Title: Kryptolebias marmoratus elongation factor 1-alpha (XP_017291829.1)

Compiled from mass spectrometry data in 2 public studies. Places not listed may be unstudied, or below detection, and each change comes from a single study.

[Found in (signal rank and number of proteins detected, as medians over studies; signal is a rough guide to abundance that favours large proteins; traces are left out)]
liver — no. 11 of 800 (1 study)
forebrain — no. 80 of 1200 (1 study)
gonad — no. 45 of 370 (1 study)
brain — no. 85 of 810 (1 study)